## Polar metabolites in plasma of chow-fed C57BL/6J mice (HILIC negative mode)

Plasma was collected from C57BL/6J mice on normal chow after a 2-hour fast. Anionic polar metabolites, such as organic acids, sugars, nucleotides and bile acids, were measured by hydrophilic-interaction LC-MS in negative ion mode on a triple quadrupole instrument.

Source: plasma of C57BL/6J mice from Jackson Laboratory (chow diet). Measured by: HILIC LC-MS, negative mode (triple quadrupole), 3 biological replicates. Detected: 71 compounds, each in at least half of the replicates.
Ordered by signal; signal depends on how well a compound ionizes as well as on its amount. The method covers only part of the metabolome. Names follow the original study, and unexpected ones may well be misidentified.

Hexose; Lactic acid; Succinic acid; Taurocholic acid; Citric acid; Uridine; Hypoxanthine; Glycerol 3-phosphate; Inosine; Uric acid; Uracil; Taurodeoxycholic acid or Taurochenodeoxycholic acid; Pantothenic acid; Sorbitol; Malic acid; Glutathione; 4-Hydroxybenzaldehyde; Xanthine; 2-Oxoglutaric acid; Fumaric acid or Maleic acid; 2-Hydroxyglutaric acid; trans-Aconitic acid; Isocitric acid; Indoxyl sulfate: seen in 2 of 3; Fructose 6-phosphate; Cytidine; 3-Hydroxybutyric acid.
Sucrose; Pentose phosphate; Quinolinic acid; 2-Phosphoglyceric acid; Methylmalonic acid; ADP; Thymine; AMP; Lactose; 2-Hydroxybutyric acid; Adipic acid; Glucuronic acid; 4-Pyridoxic acid; Oxalic acid; Glycocholic acid; IMP; Kynurenine; Phosphocreatine; Dihydroxyacetone phosphate or Glyceraldehyde 3-phosphate; Adenine; Hippuric acid; Hexose bisphosphate; UMP: seen in 2 of 3; GDP; myo-Inositol; 3-Phosphoglyceric acid; CMP.
UDP-glucose; Orotic acid; Erythrose 4-phosphate; Glycodeoxycholic acid or Glycochenodeoxycholic acid; Phosphoenolpyruvic acid; Guanosine; UDP; cAMP; 6-Phosphogluconic acid; Phosphotyrosine: seen in 2 of 3; Mevalonate 5-phosphate; 3-Indolepropionic acid: seen in 2 of 3; 5-Methyltetrahydrofolic acid; Propionic acid; UDP-glucuronic acid: seen in 2 of 3; CDP: seen in 2 of 3; NADP+: seen in 2 of 3.

Hexose, lactic acid and the citric acid cycle intermediates succinate and citrate lead the list, followed by uridine and purine breakdown products such as hypoxanthine, inosine and uric acid. Taurocholic acid ranks high, in keeping with mice conjugating bile acids mainly to taurine. The low levels of phosphorylated intermediates such as ADP, AMP and hexose bisphosphate may partly come from blood cells.